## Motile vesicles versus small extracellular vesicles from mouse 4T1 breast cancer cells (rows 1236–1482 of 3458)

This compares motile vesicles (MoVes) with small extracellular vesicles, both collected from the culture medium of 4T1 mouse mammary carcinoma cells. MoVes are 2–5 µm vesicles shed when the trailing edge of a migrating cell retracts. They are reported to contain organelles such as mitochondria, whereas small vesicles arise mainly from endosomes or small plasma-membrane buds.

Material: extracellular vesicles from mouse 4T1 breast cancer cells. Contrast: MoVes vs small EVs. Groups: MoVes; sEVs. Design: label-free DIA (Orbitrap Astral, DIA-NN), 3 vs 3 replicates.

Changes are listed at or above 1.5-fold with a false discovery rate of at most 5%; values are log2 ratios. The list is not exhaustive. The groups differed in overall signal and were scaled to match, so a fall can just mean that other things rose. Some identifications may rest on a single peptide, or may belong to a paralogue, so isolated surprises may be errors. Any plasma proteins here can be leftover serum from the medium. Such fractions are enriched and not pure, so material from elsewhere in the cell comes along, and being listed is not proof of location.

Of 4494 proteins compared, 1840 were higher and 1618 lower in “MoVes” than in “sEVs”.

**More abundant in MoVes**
Cln5 (Bis(monoacylglycero)phosphate synthase CLN5) [Q3UMW8]: +4.1, 3/3 agree; Glrx2 (Glutaredoxin-2, mitochondrial) [Q923X4]: +4.1, 3/3 agree; Idh2 (Isocitrate dehydrogenase [NADP], mitochondrial) [P54071]: +4.1, 3/3 agree; Hyou1 (Hypoxia up-regulated protein 1) [Q9JKR6]: +4.1, 3/3 agree; Erlec1 (Endoplasmic reticulum lectin 1) [Q8VEH8]: +4.1, 3/3 agree; Cpox (Oxygen-dependent coproporphyrinogen-III oxidase, mitochondrial) [P36552]: +4.1, 3/3 agree; Man1a1 (Mannosyl-oligosaccharide 1,2-alpha-mannosidase IA) [P45700]: +4.1, 3/3 agree; Nptn (Neuroplastin) [P97300]: +4.1, 3/3 agree; Mtif2 (Translation initiation factor IF-2, mitochondrial) [Q91YJ5]: +4.1, 3/3 agree; Entpd5 (Ectonucleoside triphosphate diphosphohydrolase 5) [Q9WUZ9]: +4.1, 3/3 agree; Adpgk (ADP-dependent glucokinase) [Q8VDL4]: +4.1, 3/3 agree; Galnt10 (Polypeptide N-acetylgalactosaminyltransferase 10) [Q6P9S7]: +4.1, 3/3 agree; Txndc15 (Thioredoxin domain-containing protein 15) [Q6P6J9]: +4.1, 3/3 agree; Tmem131 (Transmembrane protein 131) [O70472]: +4.1, 3/3 agree; Sec61a2 (Protein transport protein Sec61 subunit alpha isoform 2) [Q9JLR1]: +4.1, 3/3 agree; Hacd2 (Very-long-chain (3R)-3-hydroxyacyl-CoA dehydratase 2) [Q9D3B1]: +4.1, 3/3 agree; Acad8 (Isobutyryl-CoA dehydrogenase, mitochondrial) [Q9D7B6]: +4.1, 3/3 agree; Pcyox1 (Prenylcysteine oxidase 1) [Q9CQF9]: +4.1, 3/3 agree; Tor1aip1 (Torsin-1A-interacting protein 1) [Q921T2]: +4.0, 3/3 agree; Mcu (Calcium uniporter protein, mitochondrial) [Q3UMR5]: +4.0, 3/3 agree; Immt (MICOS complex subunit Mic60) [Q8CAQ8]: +4.0, 3/3 agree; Elac2 (Zinc phosphodiesterase ELAC protein 2) [Q80Y81]: +4.0, 3/3 agree; Gnpat (Dihydroxyacetone phosphate acyltransferase) [P98192]: +4.0, 3/3 agree.
Marchf5 (E3 ubiquitin-protein ligase MARCHF5) [Q3KNM2]: +4.0, 3/3 agree; Fam3a (Protein FAM3A) [Q9D8T0]: +4.0, 3/3 agree; Man2b2 (Epididymis-specific alpha-mannosidase) [O54782]: +4.0, 3/3 agree; Itgb2 (Integrin beta-2) [P11835]: +4.0, 3/3 agree; Tmx2 (Thioredoxin-related transmembrane protein 2) [Q9D710]: +4.0, 3/3 agree; Fbxo21 (F-box only protein 21) [Q8VDH1]: +4.0, 2/2 agree; Tusc3 (Dolichyl-diphosphooligosaccharide--protein glycosyltransferase subunit TUSC3) [Q8BTV1]: +4.0, 3/3 agree; Gba1 (Lysosomal acid glucosylceramidase) [P17439]: +4.0, 3/3 agree; Kiaa1549 (UPF0606 protein KIAA1549) [Q68FD9]: +4.0, 3/3 agree; Ociad1 (OCIA domain-containing protein 1) [Q9CRD0]: +4.0, 3/3 agree; Creg1 (Protein CREG1) [O88668]: +4.0, 3/3 agree; Rce1 (CAAX prenyl protease 2) [P57791]: +4.0, 3/3 agree; Sec61a1 (Protein transport protein Sec61 subunit alpha isoform 1) [P61620]: +4.0, 3/3 agree; Nit2 (Omega-amidase NIT2) [Q9JHW2]: +3.9, 3/3 agree; Lars2 (Probable leucine--tRNA ligase, mitochondrial) [Q8VDC0]: +3.9, 3/3 agree; Pon3 (Serum paraoxonase/lactonase 3) [Q62087]: +3.9, 3/3 agree; Stim2 (Stromal interaction molecule 2) [P83093]: +3.9, 3/3 agree; Timm9 (Mitochondrial import inner membrane translocase subunit Tim9) [Q9WV98]: +3.9, 3/3 agree; Lap3 (Cytosol aminopeptidase) [Q9CPY7]: +3.9, 3/3 agree; Ndufaf3 (NADH dehydrogenase [ubiquinone] 1 alpha subcomplex assembly factor 3) [Q9JKL4]: +3.9, 3/3 agree; Pigo (GPI ethanolamine phosphate transferase 3, catalytic subunit) [Q9JJI6]: +3.9, 3/3 agree; Hsd3b7 (3 beta-hydroxysteroid dehydrogenase type 7) [Q9EQC1]: +3.9, 3/3 agree; Tmed5 (Transmembrane emp24 domain-containing protein 5) [Q9CXE7]: +3.9, 3/3 agree.
Ptdss2 (Phosphatidylserine synthase 2) [Q9Z1X2]: +3.9, 3/3 agree; Timm22 (Mitochondrial import inner membrane translocase subunit Tim22) [Q9CQ85]: +3.9, 3/3 agree; Soat1 (Sterol O-acyltransferase 1) [Q61263]: +3.9, 3/3 agree; Pomk (Protein O-mannose kinase) [Q3TUA9]: +3.9, 3/3 agree; Tnfrsf22 (Tumor necrosis factor receptor superfamily member 22) [Q9ER62]: +3.9, 3/3 agree; Mgat2 (Alpha-1,6-mannosyl-glycoprotein 2-beta-N-acetylglucosaminyltransferase) [Q921V5]: +3.9, 3/3 agree; Hexa (Beta-hexosaminidase subunit alpha) [P29416]: +3.9, 3/3 agree; Tmem30a (Cell cycle control protein 50A) [Q8VEK0]: +3.9, 3/3 agree; Prelid1 (PRELI domain-containing protein 1, mitochondrial) [Q8R107]: +3.9, 3/3 agree; Mrpl43 (Large ribosomal subunit protein mL43) [Q99N89]: +3.9, 3/3 agree; Tlcd1 (TLC domain-containing protein 1) [Q99JT6]: +3.9, 3/3 agree; Bola1 (BolA-like protein 1) [Q9D8S9]: +3.8, 3/3 agree; Sirt5 (NAD-dependent protein deacylase sirtuin-5, mitochondrial) [Q8K2C6]: +3.8, 3/3 agree; Furin (Furin) [P23188]: +3.8, 3/3 agree; Lamp1 (Lysosome-associated membrane glycoprotein 1) [P11438]: +3.8, 3/3 agree; Foxred1 (FAD-dependent oxidoreductase domain-containing protein 1) [Q3TQB2]: +3.8, 3/3 agree; Plpp2 (Phospholipid phosphatase 2) [Q9DAX2]: +3.8, 3/3 agree; Glg1 (Golgi apparatus protein 1) [Q61543]: +3.8, 3/3 agree; Etfb (Electron transfer flavoprotein subunit beta) [Q9DCW4]: +3.8, 3/3 agree; Pck2 (Phosphoenolpyruvate carboxykinase [GTP], mitochondrial) [Q8BH04]: +3.8, 3/3 agree; Hdhd5 (Haloacid dehalogenase-like hydrolase domain-containing 5) [Q91WM2]: +3.8, 3/3 agree; Acot8 (Acyl-coenzyme A thioesterase 8) [P58137]: +3.8, 3/3 agree; Cbr2 (Carbonyl reductase [NADPH] 2) [P08074]: +3.8, 3/3 agree.
Tlr3 (Toll-like receptor 3) [Q99MB1]: +3.8, 3/3 agree; Fut11 (GDP-fucose protein O-fucosyltransferase 4) [Q8BHC9]: +3.8, 3/3 agree; Atp1b1 (Sodium/potassium-transporting ATPase subunit beta-1) [P14094]: +3.8, 3/3 agree; Ptgs2 (Prostaglandin G/H synthase 2) [Q05769]: +3.8, 3/3 agree; Galnt1 (Polypeptide N-acetylgalactosaminyltransferase 1) [O08912]: +3.8, 3/3 agree; Golm2 (Protein GOLM2) [Q6P2L7]: +3.8, 3/3 agree; Prc1 (Protein regulator of cytokinesis 1) [Q99K43]: +3.8, 3/3 agree; Col4a1 (Collagen alpha-1(IV) chain) [P02463]: +3.8, 3/3 agree; Lrp8 (Low-density lipoprotein receptor-related protein 8) [Q924X6]: +3.8, 3/3 agree; Camlg (Guided entry of tail-anchored proteins factor CAMLG) [P49070]: +3.8, 3/3 agree; Aldh1a1 (Aldehyde dehydrogenase 1A1) [P24549]: +3.8, 3/3 agree; Qsox2 (Sulfhydryl oxidase 2) [Q3TMX7]: +3.8, 3/3 agree; Acsl1 (Long-chain-fatty-acid--CoA ligase 1) [P41216]: +3.8, 3/3 agree; Nccrp1 (F-box only protein 50) [G3X9C2]: +3.8, 3/3 agree; Dpm1 (Dolichol-phosphate mannosyltransferase subunit 1) [O70152]: +3.8, 3/3 agree; Galnt3 (Polypeptide N-acetylgalactosaminyltransferase 3) [P70419]: +3.7, 3/3 agree; Cers5 (Ceramide synthase 5) [Q9D6K9]: +3.7, 3/3 agree; Tctn2 (Tectonic-2) [Q2MV57]: +3.7, 3/3 agree; Tapbp (Tapasin) [Q9R233]: +3.7, 3/3 agree; Nhlrc3 (NHL repeat-containing protein 3) [Q8CCH2]: +3.7, 3/3 agree; Fahd1 (Oxaloacetate tautomerase FAHD1, mitochondrial) [Q8R0F8]: +3.7, 3/3 agree; Pus1 (Pseudouridylate synthase 1 homolog) [Q9WU56]: +3.7, 3/3 agree; Bnip1 (Vesicle transport protein SEC20) [Q6QD59]: +3.7, 3/3 agree.
Acadsb (Short/branched chain specific acyl-CoA dehydrogenase, mitochondrial) [Q9DBL1]: +3.7, 3/3 agree; Cisd2 (CDGSH iron-sulfur domain-containing protein 2) [Q9CQB5]: +3.7, 3/3 agree; Tufm (Elongation factor Tu, mitochondrial) [Q8BFR5]: +3.7, 3/3 agree; Nptxr (Neuronal pentraxin receptor) [Q99J85]: +3.7, 3/3 agree; Cadm4 (Cell adhesion molecule 4) [Q8R464]: +3.7, 3/3 agree; Scarf2 (Scavenger receptor class F member 2) [P59222]: +3.7, 3/3 agree; Tmed2 (Transmembrane emp24 domain-containing protein 2) [Q9R0Q3]: +3.7, 3/3 agree; Crat (Carnitine O-acetyltransferase) [P47934]: +3.7, 3/3 agree; Efcab14 (EF-hand calcium-binding domain-containing protein 14) [Q8BGQ6]: +3.7, 3/3 agree; Mfsd6 (Major facilitator superfamily domain-containing protein 6) [Q8CBH5]: +3.7, 3/3 agree; Hacd3 (Very-long-chain (3R)-3-hydroxyacyl-CoA dehydratase 3) [Q8K2C9]: +3.7, 3/3 agree; Extl2 (Exostosin-like 2) [Q9ES89]: +3.7, 3/3 agree; Aldh4a1 (Delta-1-pyrroline-5-carboxylate dehydrogenase, mitochondrial) [Q8CHT0]: +3.7, 3/3 agree; Cyria (CYFIP-related Rac1 interactor A) [Q8BHZ0]: +3.7, 2/2 agree; Gatd3 (Glutamine amidotransferase-like class 1 domain-containing protein 3, mitochondrial) [Q9D172]: +3.7, 3/3 agree; Ppox (Protoporphyrinogen oxidase) [P51175]: +3.7, 3/3 agree; Agpat5 (1-acyl-sn-glycerol-3-phosphate acyltransferase epsilon) [Q9D1E8]: +3.7, 3/3 agree; Ltbp3 (Latent-transforming growth factor beta-binding protein 3) [Q61810]: +3.7, 3/3 agree; Serhl (Serine hydrolase-like protein) [Q9EPB5]: +3.7, 3/3 agree; Fut8 (Alpha-(1,6)-fucosyltransferase) [Q9WTS2]: +3.7, 3/3 agree; Hmgcl (Hydroxymethylglutaryl-CoA lyase, mitochondrial) [P38060]: +3.6, 3/3 agree; Cpd (Carboxypeptidase D) [O89001]: +3.6, 3/3 agree; Endod1 (Endonuclease domain-containing 1 protein) [Q8C522]: +3.6, 3/3 agree.
Cd68 (Macrosialin) [P31996]: +3.6, 3/3 agree; Abcd3 (ATP-binding cassette sub-family D member 3) [P55096]: +3.6, 3/3 agree; Des (Desmin) [P31001]: +3.6, 2/2 agree; Galnt12 (Polypeptide N-acetylgalactosaminyltransferase 12) [Q8BGT9]: +3.6, 3/3 agree; Faah (Fatty-acid amide hydrolase 1) [O08914]: +3.6, 3/3 agree; Acot13 (Acyl-coenzyme A thioesterase 13) [Q9CQR4]: +3.6, 3/3 agree; Nucb1 (Nucleobindin-1) [Q02819]: +3.6, 3/3 agree; Ak2 (Adenylate kinase 2, mitochondrial) [Q9WTP6]: +3.6, 3/3 agree; Timm13 (Mitochondrial import inner membrane translocase subunit Tim13) [P62075]: +3.6, 3/3 agree.

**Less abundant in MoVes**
Cd2ap (CD2-associated protein) [Q9JLQ0]: -2.2, 3/3 agree; Eif1ax (Eukaryotic translation initiation factor 1A, X-chromosomal) [Q8BMJ3]: -2.2, 3/3 agree; Tinagl1 (Tubulointerstitial nephritis antigen-like) [Q99JR5]: -2.2, 3/3 agree; Cfb (Complement factor B) [P04186]: -2.2, 3/3 agree; Phlda3 (Pleckstrin homology-like domain family A member 3) [Q9WV95]: -2.2, 3/3 agree; Lyn (Tyrosine-protein kinase Lyn) [P25911]: -2.2, 3/3 agree; Lsm12 (Protein LSM12) [Q9D0R8]: -2.2, 3/3 agree; Vps4a (Vacuolar protein sorting-associated protein 4A) [Q8VEJ9]: -2.2, 3/3 agree; Gsk3b (Glycogen synthase kinase-3 beta) [Q9WV60]: -2.2, 3/3 agree; Rras2 (Ras-related protein R-Ras2) [P62071]: -2.2, 3/3 agree; Mms19 (MMS19 nucleotide excision repair protein homolog) [Q9D071]: -2.2, 2/2 agree; Cdc42bpb (Serine/threonine-protein kinase MRCK beta) [Q7TT50]: -2.2, 3/3 agree; Phgdh (D-3-phosphoglycerate dehydrogenase) [Q61753]: -2.2, 3/3 agree; Actr10 (Actin-related protein 10) [Q9QZB7]: -2.2, 2/2 agree; Huwe1 (E3 ubiquitin-protein ligase HUWE1) [Q7TMY8]: -2.2, 3/3 agree; Eif3m (Eukaryotic translation initiation factor 3 subunit M) [Q99JX4]: -2.2, 3/3 agree; Shmt1 (Serine hydroxymethyltransferase, cytosolic) [P50431]: -2.2, 3/3 agree; Usp15 (Ubiquitin carboxyl-terminal hydrolase 15) [Q8R5H1]: -2.2, 3/3 agree; Map1s (Microtubule-associated protein 1S) [Q8C052]: -2.2, 3/3 agree; Vps37a (Vacuolar protein sorting-associated protein 37A) [Q8CHS8]: -2.2, 2/2 agree; Myo9b (Unconventional myosin-IXb) [Q9QY06]: -2.2, 3/3 agree; Dtx2 (Probable E3 ubiquitin-protein ligase DTX2) [Q8R3P2]: -2.2, 2/2 agree; Srgap2 (SLIT-ROBO Rho GTPase-activating protein 2) [Q91Z67]: -2.2, 3/3 agree; Tmeff1 (Tomoregulin-1) [Q6PFE7]: -2.2, 3/3 agree; Nagk (N-acetyl-D-glucosamine kinase) [Q9QZ08]: -2.2, 3/3 agree.
Serpina6 (Corticosteroid-binding globulin) [Q06770]: -2.2, 2/2 agree; Sdc2 (Syndecan-2) [P43407]: -2.2, 2/2 agree; Sf3b2 (Splicing factor 3B subunit 2) [Q3UJB0]: -2.2, 3/3 agree; Prpsap1 (Phosphoribosyl pyrophosphate synthase-associated protein 1) [Q9D0M1]: -2.2, 3/3 agree; Nudt5 (ADP-sugar pyrophosphatase) [Q9JKX6]: -2.2, 3/3 agree; Tgfbr1 (TGF-beta receptor type-1) [Q64729]: -2.2, 3/3 agree; Actl6a (Actin-like protein 6A) [Q9Z2N8]: -2.2, 3/3 agree; Ptpn12 (Tyrosine-protein phosphatase non-receptor type 12) [P35831]: -2.2, 2/2 agree; Eif2s2 (Eukaryotic translation initiation factor 2 subunit 2) [Q99L45]: -2.2, 3/3 agree; Gnl1 (Guanine nucleotide-binding protein-like 1) [P36916]: -2.2, 3/3 agree; Bag2 (BAG family molecular chaperone regulator 2) [Q91YN9]: -2.1, 3/3 agree; Mtrex (Exosome RNA helicase MTR4) [Q9CZU3]: -2.1, 2/2 agree; Rbm39 (RNA-binding protein 39) [Q8VH51]: -2.1, 3/3 agree; Nt5c (5'(3')-deoxyribonucleotidase, cytosolic type) [Q9JM14]: -2.1, 3/3 agree; Hspa1b (Heat shock 70 kDa protein 1B) [P17879]: -2.1, 3/3 agree; Sf3a1 (Splicing factor 3A subunit 1) [Q8K4Z5]: -2.1, 2/2 agree; Tanc1 (Protein TANC1) [Q0VGY8]: -2.1, 3/3 agree; Skic8 (Superkiller complex protein 8) [Q9ERF3]: -2.1, 2/2 agree; Dnajb4 (DnaJ homolog subfamily B member 4) [Q9D832]: -2.1, 2/2 agree; Il24 (Interleukin-24) [Q925S4]: -2.1, 3/3 agree; Arl15 (ADP-ribosylation factor-like protein 15) [Q8BGR6]: -2.1, 3/3 agree; Depdc5 (GATOR1 complex protein DEPDC5) [P61460]: -2.1, 3/3 agree; Eif4a1 (Eukaryotic initiation factor 4A-I) [P60843]: -2.1, 3/3 agree; Sar1b (Small COPII coat GTPase SAR1B) [Q9CQC9]: -2.1, 3/3 agree; Api5 (Apoptosis inhibitor 5) [O35841]: -2.1, 3/3 agree.
Xpo1 (Exportin-1) [Q6P5F9]: -2.1, 3/3 agree; Postn (Periostin) [Q62009]: -2.1, 3/3 agree; Nek9 (Serine/threonine-protein kinase Nek9) [Q8K1R7]: -2.1, 2/2 agree; Gmds (GDP-mannose 4,6 dehydratase) [Q8K0C9]: -2.1, 3/3 agree; Map3k20 (Mitogen-activated protein kinase kinase kinase 20) [Q9ESL4]: -2.1, 3/3 agree; Rab1b (Ras-related protein Rab-1B) [Q9D1G1]: -2.1, 3/3 agree; Dnase1l1 (Deoxyribonuclease-1-like 1) [Q9D7J6]: -2.1, 3/3 agree; Sar1a (Small COPII coat GTPase SAR1A) [P36536]: -2.1, 2/2 agree; Thumpd1 (THUMP domain-containing protein 1) [Q99J36]: -2.1, 3/3 agree; Flot1 (Flotillin-1) [O08917]: -2.1, 3/3 agree; Supt16h (FACT complex subunit SPT16) [Q920B9]: -2.1, 3/3 agree; Dync1li2 (Cytoplasmic dynein 1 light intermediate chain 2) [Q6PDL0]: -2.1, 3/3 agree; Gclm (Glutamate--cysteine ligase regulatory subunit) [O09172]: -2.1, 3/3 agree; Dpysl2 (Dihydropyrimidinase-related protein 2) [O08553]: -2.1, 3/3 agree; Ankfy1 (Rabankyrin-5) [Q810B6]: -2.1, 3/3 agree; Lum (Lumican) [P51885]: -2.1, 3/3 agree; Ston1 (Stonin-1) [Q8CDJ8]: -2.1, 3/3 agree; Elavl1 (ELAV-like protein 1) [P70372]: -2.1, 3/3 agree; Atg3 (Ubiquitin-like-conjugating enzyme ATG3) [Q9CPX6]: -2.1, 2/2 agree; Stxbp3 (Syntaxin-binding protein 3) [Q60770]: -2.1, 3/3 agree; Hpf1 (Histone PARylation factor 1) [Q8CFE2]: -2.1, 2/2 agree; Mtap (S-methyl-5'-thioadenosine phosphorylase) [Q9CQ65]: -2.1, 3/3 agree; Psmb9 (Proteasome subunit beta type-9) [O35522]: -2.1, 2/2 agree; Arl6 (ADP-ribosylation factor-like protein 6) [O88848]: -2.0, 3/3 agree; Hikeshi (Protein Hikeshi) [Q9DD02]: -2.0, 3/3 agree.
Mov10 (Putative helicase MOV-10) [P23249]: -2.0, 3/3 agree; Dtnb (Dystrobrevin beta) [O70585]: -2.0, 2/2 agree; Gjc1 (Gap junction gamma-1 protein) [P28229]: -2.0, 3/3 agree; Gapdh (Glyceraldehyde-3-phosphate dehydrogenase) [P16858]: -2.0, 3/3 agree; Dock9 (Dedicator of cytokinesis protein 9) [Q8BIK4]: -2.0, 3/3 agree; Smad2 (Mothers against decapentaplegic homolog 2) [Q62432]: -2.0, 2/2 agree; Fbxl20 (F-box/LRR-repeat protein 20) [Q9CZV8]: -2.0, 3/3 agree; Mvd (Diphosphomevalonate decarboxylase) [Q99JF5]: -2.0, 2/2 agree; Rab3d (Ras-related protein Rab-3D) [P35276]: -2.0, 3/3 agree; Mink1 (Misshapen-like kinase 1) [Q9JM52]: -2.0, 3/3 agree; Get3 (ATPase GET3) [O54984]: -2.0, 3/3 agree; Esd (S-formylglutathione hydrolase) [Q9R0P3]: -2.0, 3/3 agree; Csnk1e (Casein kinase I isoform epsilon) [Q9JMK2]: -2.0, 3/3 agree; Tgfbi (Transforming growth factor-beta-induced protein ig-h3) [P82198]: -2.0, 3/3 agree; Sf3b3 (Splicing factor 3B subunit 3) [Q921M3]: -2.0, 3/3 agree; Stam2 (Signal transducing adapter molecule 2) [O88811]: -2.0, 3/3 agree; Rnf24 (RING finger protein 24) [Q8BGI1]: -2.0, 2/2 agree; Kras (GTPase KRas) [P32883]: -2.0, 3/3 agree; Arl6ip5 (PRA1 family protein 3) [Q8R5J9]: -2.0, 3/3 agree; Rab5a (Ras-related protein Rab-5A) [Q9CQD1]: -2.0, 3/3 agree; Syt8 (Synaptotagmin-8) [Q9R0N6]: -2.0, 2/2 agree; Cltc (Clathrin heavy chain 1) [Q68FD5]: -2.0, 3/3 agree; Map2k1 (Dual specificity mitogen-activated protein kinase kinase 1) [P31938]: -2.0, 2/2 agree; Fbxo3 (F-box only protein 3) [Q9DC63]: -2.0, 3/3 agree; Fam83f (Protein FAM83F) [Q3UKU4]: -2.0, 3/3 agree.
Rnh1 (Ribonuclease inhibitor) [Q91VI7]: -2.0, 3/3 agree; Cd99l2 (CD99 antigen-like protein 2) [Q8BIF0]: -2.0, 2/2 agree; Uchl5 (Ubiquitin carboxyl-terminal hydrolase isozyme L5) [Q9WUP7]: -2.0, 3/3 agree; Stambp (STAM-binding protein) [Q9CQ26]: -2.0, 3/3 agree; Mpo (Myeloperoxidase) [P11247]: -2.0, 2/2 agree; Arl3 (ADP-ribosylation factor-like protein 3) [Q9WUL7]: -2.0, 3/3 agree; Pabpn1 (Polyadenylate-binding protein 2) [Q8CCS6]: -2.0, 2/2 agree; Acvr1 (Activin receptor type-1) [P37172]: -2.0, 3/3 agree; Pus7 (Pseudouridylate synthase 7 homolog) [Q91VU7]: -2.0, 3/3 agree; Pear1 (Platelet endothelial aggregation receptor 1) [Q8VIK5]: -2.0, 3/3 agree; Lancl1 (Glutathione S-transferase LANCL1) [O89112]: -2.0, 3/3 agree; Ccm2 (Cerebral cavernous malformations protein 2 homolog) [Q8K2Y9]: -2.0, 3/3 agree; Eml4 (Echinoderm microtubule-associated protein-like 4) [Q3UMY5]: -2.0, 3/3 agree; Setd3 (Actin-histidine N-methyltransferase) [Q91WC0]: -2.0, 3/3 agree; Pol (Retrovirus-related Pol polyprotein) [P10400]: -2.0, 3/3 agree; Tyk2 (Non-receptor tyrosine-protein kinase TYK2) [Q9R117]: -2.0, 3/3 agree; Grwd1 (Glutamate-rich WD repeat-containing protein 1) [Q810D6]: -2.0, 3/3 agree; Farp1 (FERM, ARHGEF and pleckstrin domain-containing protein 1) [F8VPU2]: -2.0, 3/3 agree; Uprt (Uracil phosphoribosyltransferase homolog) [B1AVZ0]: -2.0, 2/2 agree; Rplp2 (Large ribosomal subunit protein P2) [P99027]: -2.0, 3/3 agree; Necap2 (Adaptin ear-binding coat-associated protein 2) [Q9D1J1]: -2.0, 3/3 agree; Bdkrb2 (B2 bradykinin receptor) [P32299]: -2.0, 3/3 agree; Map2k3 (Dual specificity mitogen-activated protein kinase kinase 3) [O09110]: -2.0, 3/3 agree.